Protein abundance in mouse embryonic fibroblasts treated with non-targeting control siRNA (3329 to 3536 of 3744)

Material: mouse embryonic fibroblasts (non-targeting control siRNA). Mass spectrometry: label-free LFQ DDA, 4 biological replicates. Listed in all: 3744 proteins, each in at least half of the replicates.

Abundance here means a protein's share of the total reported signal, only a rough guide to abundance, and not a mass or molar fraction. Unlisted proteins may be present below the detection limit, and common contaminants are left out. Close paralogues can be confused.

| rank | gene | description | amount (ppm) |
| --- | --- | --- | --- |
| 3329 | Sap30bp | SAP30-binding protein | 21 |
| 3330 | Dnajb6 | DnaJ homolog subfamily B member 6 | 21 |
| 3331 | Psmb10 | Proteasome subunit beta type-10 | 21 |
| 3332 | Taok1 | Serine/threonine-protein kinase TAO1 | 21 |
| 3333 | Med16 | Mediator of RNA polymerase II transcription subunit 16 | 21 |
| 3334 | Slc4a7 | Sodium bicarbonate cotransporter 3 | 21 |
| 3335 | Kntc1 | Kinetochore-associated protein 1 | 21 |
| 3336 | Stn1 | CST complex subunit STN1 | 21 |
| 3337 | Mrrf | Ribosome-recycling factor, mitochondrial | 21 |
| 3338 | Myo18a | Unconventional myosin-XVIIIa | 21 |
| 3339 | Spin1 | Spindlin-1 | 21 |
| 3340 | Dip2b | Disco-interacting protein 2 homolog B | 21 |
| 3341 | Rpia | Ribose-5-phosphate isomerase | 21 |
| 3342 | Heatr5a | HEAT repeat-containing protein 5A | 21 |
| 3343 | Dip2a | Disco-interacting protein 2 homolog A | 21 |
| 3344 | Mrps25 | Small ribosomal subunit protein mS25 | 21 |
| 3345 | Hmces | Abasic site processing protein HMCES | 20 |
| 3346 | Mrpl19 | Large ribosomal subunit protein bL19m | 20 |
| 3347 | Skic3 | Superkiller complex protein 3 | 20 |
| 3348 | Naxd | ATP-dependent (S)-NAD(P)H-hydrate dehydratase | 20 |
| 3349 | Orc4 | Origin recognition complex subunit 4 | 20 |
| 3350 | Runx3/Runx2 | Runt-related transcription factor 3 | 20 |
| 3351 | Tigar | Fructose-2,6-bisphosphatase TIGAR | 20 |
| 3352 | Chrac1 | Chromatin accessibility complex protein 1 | 20 |
| 3353 | Eif4ebp2 | Eukaryotic translation initiation factor 4E-binding protein 2 | 20 |
| 3354 | Sdhaf2 | Succinate dehydrogenase assembly factor 2, mitochondrial | 20 |
| 3355 | Epn2 | Epsin-2 | 20 |
| 3356 | Limd1 | LIM domain-containing protein 1 | 20 |
| 3357 | Gnb4 | Guanine nucleotide-binding protein subunit beta-4 | 20 |
| 3358 | Nsl1 | Kinetochore-associated protein NSL1 homolog | 20 |
| 3359 | Ggcx | Vitamin K-dependent gamma-carboxylase | 20 |
| 3360 | Lipa | Lysosomal acid lipase/cholesteryl ester hydrolase | 20 |
| 3361 | Fkbp15 | FK506-binding protein 15 | 20 |
| 3362 | Cog4 | Conserved oligomeric Golgi complex subunit 4 | 20 |
| 3363 | Alkbh5 | RNA demethylase ALKBH5 | 20 |
| 3364 | B4gat1 | Beta-1,4-glucuronyltransferase 1 | 20 |
| 3365 | Hibadh | 3-hydroxyisobutyrate dehydrogenase, mitochondrial | 20 |
| 3366 | Kif13b | Kinesin family member 13B | 20 |
| 3367 | Polr2i | DNA-directed RNA polymerase II subunit RPB9 | 20 |
| 3368 | Lpcat1 | Lysophosphatidylcholine acyltransferase 1 | 20 |
| 3369 | Eif4enif1 | Eukaryotic translation initiation factor 4E transporter | 20 |
| 3370 | Ints2 | Integrator complex subunit 2 | 20 |
| 3371 | Hectd1 | E3 ubiquitin-protein ligase HECTD1 | 20 |
| 3372 | Ccdc93 | Coiled-coil domain-containing protein 93 | 20 |
| 3373 | Ttk | Dual specificity protein kinase TTK | 20 |
| 3374 | Pelo | Protein pelota homolog | 20 |
| 3375 | Ptpra | Receptor-type tyrosine-protein phosphatase alpha | 20 |
| 3376 | Ptgfrn | Prostaglandin F2 receptor negative regulator | 20 |
| 3377 | Pald1 | Paladin | 20 |
| 3378 | Impact | Protein IMPACT | 20 |
| 3379 | Vps18 | Vacuolar protein sorting-associated protein 18 homolog | 20 |
| 3380 | Gnl3l | Guanine nucleotide-binding protein-like 3-like protein | 20 |
| 3381 | Abcb1b/Abcb1a | ATP-dependent translocase ABCB1 | 19 |
| 3382 | Micos13 | MICOS complex subunit MIC13 | 19 |
| 3383 | Arhgef40 | Rho guanine nucleotide exchange factor 40 | 19 |
| 3384 | Scamp1 | Secretory carrier-associated membrane protein 1 | 19 |
| 3385 | Gtf2e1 | General transcription factor IIE subunit 1 | 19 |
| 3386 | Rmdn3 | Regulator of microtubule dynamics protein 3 | 19 |
| 3387 | Isoc2a | Isochorismatase domain-containing protein 2A | 19 |
| 3388 | Ints1 | Integrator complex subunit 1 | 19 |
| 3389 | Nelfcd | Negative elongation factor D | 19 |
| 3390 | Washc1 | WASH complex subunit 1 | 19 |
| 3391 | Smug1 | Single-strand selective monofunctional uracil DNA glycosylase | 19 |
| 3392 | Eed | Polycomb protein EED | 19 |
| 3393 | Armcx2 | Armadillo repeat-containing X-linked protein 2 | 19 |
| 3394 | Fez2 | Fasciculation and elongation protein zeta-2 | 19 |
| 3395 | Pus10 | tRNA pseudouridine synthase Pus10 | 19 |
| 3396 | Rnf20 | E3 ubiquitin-protein ligase BRE1A | 19 |
| 3397 | Ttc9c | Tetratricopeptide repeat protein 9C | 19 |
| 3398 | Patl1 | Protein PAT1 homolog 1 | 19 |
| 3399 | Hsdl2 | Hydroxysteroid dehydrogenase-like protein 2 | 19 |
| 3400 | Rraga | Ras-related GTP-binding protein A | 19 |
| 3401 | Maea | E3 ubiquitin-protein transferase MAEA | 19 |
| 3402 | Ciao3 | Cytosolic iron-sulfur assembly component 3 | 19 |
| 3403 | Pomp | Proteasome maturation protein | 19 |
| 3404 | Cc2d1a | Coiled-coil and C2 domain-containing protein 1A | 19 |
| 3405 | Ogfod1 | Prolyl 3-hydroxylase OGFOD1 | 19 |
| 3406 | Ndufa2 | NADH dehydrogenase [ubiquinone] 1 alpha subcomplex subunit 2 | 19 |
| 3407 | Mrpl16 | Large ribosomal subunit protein uL16m | 19 |
| 3408 | Man1b1 | Endoplasmic reticulum mannosyl-oligosaccharide 1,2-alpha-mannosidase | 19 |
| 3409 | Rex1bd | Required for excision 1-B domain-containing protein | 19 |
| 3410 | Osbpl11 | Oxysterol-binding protein-related protein 11 | 19 |
| 3411 | Tmx4 | Thioredoxin-related transmembrane protein 4 | 19 |
| 3412 | Samd4a | Protein Smaug homolog 1 | 19 |
| 3413 | Gkap1 | G kinase-anchoring protein 1 | 19 |
| 3414 | Usp16 | Ubiquitin carboxyl-terminal hydrolase 16 | 19 |
| 3415 | 4931406C07Rik | Ester hydrolase C11orf54 homolog | 19 |
| 3416 | Gtf3c1 | General transcription factor 3C polypeptide 1 | 18 |
| 3417 | Med17 | Mediator of RNA polymerase II transcription subunit 17 | 18 |
| 3418 | Spast | Spastin | 18 |
| 3419 | Lancl2 | LanC-like protein 2 | 18 |
| 3420 | Dpp9 | Dipeptidyl peptidase 9 | 18 |
| 3421 | Hmgn2 | Non-histone chromosomal protein HMG-17 | 18 |
| 3422 | Dpp7 | Dipeptidyl peptidase 2 | 18 |
| 3423 | Ubxn6 | UBX domain-containing protein 6 | 18 |
| 3424 | Rbm6 | RNA binding motif protein 6 | 18 |
| 3425 | Polr2j | DNA-directed RNA polymerase II subunit RPB11 | 18 |
| 3426 | Ergic3 | Endoplasmic reticulum-Golgi intermediate compartment protein 3 | 18 |
| 3427 | Cpe | Carboxypeptidase E | 18 |
| 3428 | Tor2a | Torsin-2A | 18 |
| 3429 | Cul7 | Cullin-7 | 18 |
| 3430 | Vps37b | Vacuolar protein sorting-associated protein 37B | 18 |
| 3431 | Ncdn | Neurochondrin | 18 |
| 3432 | Irf2bp1 | Interferon regulatory factor 2-binding protein 1 | 18 |
| 3433 | Kif18b | Kinesin-like protein KIF18B | 18 |
| 3434 | Setdb1 | Histone-lysine N-methyltransferase SETDB1 | 18 |
| 3435 | Spout1 | 28S rRNA (uridine-N(3))-methyltransferase | 18 |
| 3436 | Nabp2 | SOSS complex subunit B1 | 18 |
| 3437 | Psme3ip1 | PSME3-interacting protein | 18 |
| 3438 | Relch | RAB11-binding protein RELCH | 18 |
| 3439 | Elf2 | ETS-related transcription factor Elf-2 | 18 |
| 3440 | Mtch1 | Mitochondrial carrier homolog 1 | 18 |
| 3441 | Safb2 | Scaffold attachment factor B2 | 18 |
| 3442 | Rbis | Ribosomal biogenesis factor | 18 |
| 3443 | Cwc25 | Pre-mRNA-splicing factor CWC25 homolog | 18 |
| 3444 | Spc25 | Kinetochore protein Spc25 | 18 |
| 3445 | Epb41l1 | Band 4.1-like protein 1 | 18 |
| 3446 | Urb1 | Nucleolar pre-ribosomal-associated protein 1 | 18 |
| 3447 | Kin | DNA/RNA-binding protein KIN17 | 18 |
| 3448 | Ddr2 | Discoidin domain-containing receptor 2 | 18 |
| 3449 | Trim33 | E3 ubiquitin-protein ligase TRIM33 | 17 |
| 3450 | Fn3krp | Ketosamine-3-kinase | 17 |
| 3451 | Kdm3b | Lysine-specific demethylase 3B | 17 |
| 3452 | Srek1 | Splicing regulatory glutamine/lysine-rich protein 1 | 17 |
| 3453 | Tktl1 | Transketolase-like protein 1 | 17 |
| 3454 | Med24 | Mediator of RNA polymerase II transcription subunit 24 | 17 |
| 3455 | Gyg1 | Glycogenin-1 | 17 |
| 3456 | Arnt | Aryl hydrocarbon receptor nuclear translocator | 17 |
| 3457 | Dctn5 | Dynactin subunit 5 | 17 |
| 3458 | Prrc2b | Protein PRRC2B | 17 |
| 3459 | Tmem176b | Transmembrane protein 176B | 17 |
| 3460 | Mcam | Cell surface glycoprotein MUC18 | 17 |
| 3461 | Med23 | Mediator of RNA polymerase II transcription subunit 23 | 17 |
| 3462 | Lsm14b | Protein LSM14 homolog B | 17 |
| 3463 | Fsaf1 | 40S small subunit processome assembly factor 1 | 17 |
| 3464 | Prepl | Prolyl endopeptidase-like | 17 |
| 3465 | Champ1 | Chromosome alignment-maintaining phosphoprotein 1 | 17 |
| 3466 | Grk2 | Beta-adrenergic receptor kinase 1 | 17 |
| 3467 | Fhod1 | FH1/FH2 domain-containing protein 1 | 17 |
| 3468 | Strbp | Spermatid perinuclear RNA-binding protein | 17 |
| 3469 | Uhrf2 | E3 ubiquitin-protein ligase UHRF2 | 17 |
| 3470 | Acy3 | N-acyl-aromatic-L-amino acid amidohydrolase (carboxylate-forming) | 17 |
| 3471 | Tbc1d5 | TBC1 domain family member 5 | 17 |
| 3472 | Erbin | Erbin | 17 |
| 3473 | Echdc2 | Enoyl-CoA hydratase domain-containing protein 2, mitochondrial | 17 |
| 3474 | Wwc2 | Protein WWC2 | 16 |
| 3475 | Twsg1 | Twisted gastrulation protein homolog 1 | 16 |
| 3476 | Isca1 | Iron-sulfur cluster assembly 1 homolog, mitochondrial | 16 |
| 3477 | Ascc1 | Activating signal cointegrator 1 complex subunit 1 | 16 |
| 3478 | Traf2 | TNF receptor-associated factor 2 | 16 |
| 3479 | Pacs1 | Phosphofurin acidic cluster sorting protein 1 | 16 |
| 3480 | Ank2 | Ankyrin-2 | 16 |
| 3481 | Pla2g15 | Lysosomal phospholipase A and acyltransferase | 16 |
| 3482 | Kif22 | Kinesin-like protein KIF22 | 16 |
| 3483 | Sdf4 | 45 kDa calcium-binding protein | 16 |
| 3484 | Rpp25l | Ribonuclease P protein subunit p25-like protein | 16 |
| 3485 | Ccdc136 | Coiled-coil domain-containing protein 136 | 16 |
| 3486 | Rbm45 | RNA-binding protein 45 | 16 |
| 3487 | Smarcad1 | SWI/SNF-related matrix-associated actin-dependent regulator of chromatin subfamily A containing DEAD/H box 1 | 16 |
| 3488 | Lrrfip2 | Leucine-rich repeat flightless-interacting protein 2 | 16 |
| 3489 | Fryl | FRY like transcription coactivator | 16 |
| 3490 | Kifap3 | Kinesin-associated protein 3 | 16 |
| 3491 | Rbmx2 | RNA-binding motif protein, X-linked 2 | 16 |
| 3492 | Abhd16a | Phosphatidylserine lipase ABHD16A | 16 |
| 3493 | Haus1 | HAUS augmin-like complex subunit 1 | 16 |
| 3494 | Med8 | Mediator of RNA polymerase II transcription subunit 8 | 16 |
| 3495 | Helb | DNA helicase B | 16 |
| 3496 | Rab11fip5 | Rab11 family-interacting protein 5 | 16 |
| 3497 | Pole2 | DNA polymerase epsilon subunit 2 | 16 |
| 3498 | Dhx8 | ATP-dependent RNA helicase DHX8 | 16 |
| 3499 | Exoc1 | Exocyst complex component 1 | 16 |
| 3500 | Ephb2 | Ephrin type-B receptor 2 | 16 |
| 3501 | Gtf3c3 | General transcription factor IIIC, polypeptide 3 | 16 |
| 3502 | Clip2 | CAP-Gly domain-containing linker protein 2 | 16 |
| 3503 | Ppfia1 | Ppfia1 protein | 16 |
| 3504 | Hibch | 3-hydroxyisobutyryl-CoA hydrolase, mitochondrial | 16 |
| 3505 | Vcam1 | Vascular cell adhesion protein 1 | 16 |
| 3506 | Lpgat1 | Acyl-CoA:lysophosphatidylglycerol acyltransferase 1 | 16 |
| 3507 | Nfkbia | NF-kappa-B inhibitor alpha | 16 |
| 3508 | Nkrf | NF-kappa-B-repressing factor | 15 |
| 3509 | Glmn | Glomulin | 15 |
| 3510 | Sipa1 | Signal-induced proliferation-associated protein 1 | 15 |
| 3511 | Yars2 | Tyrosine--tRNA ligase, mitochondrial | 15 |
| 3512 | Abitram | Protein Abitram | 15 |
| 3513 | Iah1 | Isoamyl acetate-hydrolyzing esterase 1 homolog | 15 |
| 3514 | Cep131 | Centrosomal protein of 131 kDa | 15 |
| 3515 | Stard4 | StAR-related lipid transfer protein 4 | 15 |
| 3516 | Dbt | Lipoamide acyltransferase component of branched-chain alpha-keto acid dehydrogenase complex, mitochondrial | 15 |
| 3517 | Mccc2 | Methylcrotonoyl-CoA carboxylase beta chain, mitochondrial | 15 |
| 3518 | Slc25a17 | Peroxisomal membrane protein PMP34 | 15 |
| 3519 | Mphosph8 | M-phase phosphoprotein 8 | 15 |
| 3520 | Commd1 | COMM domain-containing protein 1 | 15 |
| 3521 | Dhx16 | RNA helicase | 15 |
| 3522 | Apoo | MICOS complex subunit Mic26 | 15 |
| 3523 | Ascc2 | Activating signal cointegrator 1 complex subunit 2 | 15 |
| 3524 | Arhgap17 | Rho GTPase-activating protein 17 | 15 |
| 3525 | Cog1 | Conserved oligomeric Golgi complex subunit 1 | 15 |
| 3526 | Nme7 | Nucleoside diphosphate kinase homolog 7 | 15 |
| 3527 | Kti12 | Protein KTI12 homolog | 15 |
| 3528 | Upf2 | Regulator of nonsense transcripts 2 | 15 |
| 3529 | Fam136a | Protein FAM136A | 15 |
| 3530 | Zfand2b | AN1-type zinc finger protein 2B | 15 |
| 3531 | Brap | BRCA1-associated protein | 15 |
| 3532 | Vrk2 | Serine/threonine-protein kinase VRK2 | 15 |
| 3533 | Tax1bp1 | Tax1-binding protein 1 homolog | 15 |
| 3534 | Skp2 | S-phase kinase-associated protein 2 | 15 |
| 3535 | Fnbp4 | Formin-binding protein 4 | 15 |
| 3536 | Znf593 | Zinc finger protein 593 | 15 |